**dTDP**

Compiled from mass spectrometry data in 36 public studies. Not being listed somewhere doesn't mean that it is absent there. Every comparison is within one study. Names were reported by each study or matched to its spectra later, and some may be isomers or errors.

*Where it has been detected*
- infected red blood cells (Plasmodium falciparum with Homo sapiens); 12 studies
- liver (Mus musculus); 2 studies
- MCF-7 cells (Homo sapiens); 1 study
- blood plasma (Homo sapiens); 1 study
- cortical organoids (Homo sapiens); 1 study
- iPSC-derived cardiomyocytes (Homo sapiens); 1 study
- MIA PaCa-2 cells (Homo sapiens); 1 study
- MDA-MB-231 cells (Homo sapiens); 1 study
- IMR-90 cells (Homo sapiens); 1 study
- pancreas (Homo sapiens); 1 study
- PC-3 cells (Homo sapiens); 1 study
- cecal contents (Mesocricetus auratus); 1 study
- kidney cortex (Mus musculus); 1 study
- intestinal organoids (Mus musculus); 1 study
- podocytes (Mus musculus); 1 study
- stress erythroid progenitors (Mus musculus); 1 study
- hematopoietic stem and progenitor cells (Mus musculus); 1 study
- CD8+ T cells (Mus musculus); 1 study
- cecal contents (Mus musculus); 1 study
- HY19636 cells (Mus musculus); 1 study
- brain (Mus musculus); 1 study
- quadriceps muscle (Mus musculus); 1 study
- spleen (Mus musculus); 1 study
- thymus (Mus musculus); 1 study
- tongue (Mus musculus); 1 study
- blood plasma (Mus musculus); 1 study
- heart (Mus musculus); 1 study
- infected red blood cells (Plasmodium falciparum); 1 study
- cultured cells (Porphyromonas gingivalis); 1 study
- cultured cells (Trypanosoma brucei brucei); 1 study
- cecal contents (microbial community with Mus musculus); 1 study

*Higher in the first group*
- febrile malaria in transmission season vs asymptomatic infection at end of dry season, in blood plasma of Malian individuals infected with Plasmodium falciparum: 2x (n=12)
- MIPS15 (1 µM, 5 h) vs DMSO, in cultured bloodstream-form Trypanosoma brucei brucei strain 427 cells: 2.3x (n=4)
- 4 h after SAM withdrawal vs 0 h, in SAM1 SAM2 double-knockout Saccharomyces cerevisiae cells (CEN.PK): quantified only in 4 h (n=3)
- 6 h after SAM withdrawal vs 0 h, in SAM1 SAM2 double-knockout Saccharomyces cerevisiae cells (CEN.PK): quantified only in 6 h (n=3)
- 15 h after SAM withdrawal vs 0 h, in SAM1 SAM2 double-knockout Saccharomyces cerevisiae cells (CEN.PK): quantified only in 15 h (n=3)
- indolmycin vs untreated, 68 h after drug administration (second cycle, 24 hpi), in P. falciparum 3D7-infected human erythrocyte cultures: 2x (n=3)
- MMV019721 (10x IC50, 2.5 h) vs untreated, in magnetically enriched Plasmodium falciparum 3D7-infected human red blood cells in culture: 1.7x (n=6)
- MLN0128 (10x IC50, 2.5 h) vs untreated, in MACS-purified trophozoite-stage Plasmodium falciparum 3D7-infected human red blood cells: 2x (n=3)
- halofuginone (10x IC50, 2.5 h) vs no drug, in purified 3D7 Plasmodium falciparum-infected human red blood cells: 2x (n=3)
- MMV1081413 (10x IC50, 2.5 h) vs no drug, in purified 3D7 Plasmodium falciparum-infected human red blood cells: 2x (n=3)
- MMV1091186 (10x IC50, 2.5 h) vs no drug, in purified 3D7 Plasmodium falciparum-infected human red blood cells: 1.5x (n=3)
- MMV1578884 (10x IC50, 2.5 h) vs no drug, in purified 3D7 Plasmodium falciparum-infected human red blood cells: 1.7x (n=3)
- 0.1 uM doxorubicin (48 h) vs untreated, in human MCF-7 cells: 1.6x (n=5)
- Pgc1-alpha overexpression vs Tug1 knockdown alone, in differentiated mouse podocyte cell line cells: 2x (n=3)

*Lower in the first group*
- CK-2-68 (10x IC50, 2.5 h) vs untreated, in MACS-purified trophozoite-stage Plasmodium falciparum-infected red blood cells from culture: 2x (n=3)
- atovaquone (10x IC50, 2.5 h) vs untreated, in MACS-purified trophozoite-stage Plasmodium falciparum 3D7-infected human red blood cells: 2.3x (n=3)
- atovaquone (10x IC50, 2.5 h) vs no drug, in magnetically purified Plasmodium falciparum 3D7-infected red blood cells: 1.8x (n=3)
- atovaquone (10x IC50, 2.5 h) vs no drug, in MACS-purified trophozoite-stage Plasmodium falciparum 3D7 infected red blood cells: 1.5x (n=3)
- atovaquone (10 nM, 2.5 h) vs DMSO, in magnet-purified Plasmodium falciparum 3D7-infected human red blood cells: 2.5x (n=3, technical repeats)
- Tug1 knockdown vs pLKO control, in differentiated mouse podocyte cell line cells: 1.8x (n=3)